## Nelf-A (Negative elongation factor A) in Drosophila melanogaster

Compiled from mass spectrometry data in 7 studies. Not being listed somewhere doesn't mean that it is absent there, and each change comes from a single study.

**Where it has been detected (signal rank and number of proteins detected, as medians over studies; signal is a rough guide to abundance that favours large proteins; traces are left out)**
* head — rank 2500 of 5300 (3 studies, 2100 to 3400)
* S2R+ cells — rank 2900 of 4200 (1 study)

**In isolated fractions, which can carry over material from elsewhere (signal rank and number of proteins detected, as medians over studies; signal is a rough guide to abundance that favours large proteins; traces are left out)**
* Kc167 cells, nucleus — rank 1000 of 3600 (1 study)

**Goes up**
* Fl(2)d knockdown vs lacZ control knockdown — Drosophila S2R+ cells — 1.7x (n=4)

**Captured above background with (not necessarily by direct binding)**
* hangover-GFP anti-GFP IP vs untagged control anti-GFP IP — nuclear extracts of Drosophila S2 cells — 7.3x (n=3)

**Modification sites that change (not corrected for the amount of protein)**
* K453 SUMOylation (diGly remnant on lysine) (Q86NP2): 6xHis-SUMO-TR pull-down vs wild-type control pull-down — ovaries of adult Drosophila melanogaster, Ni-affinity purified and K-GG enriched — quantified only in His-SUMO (n=3)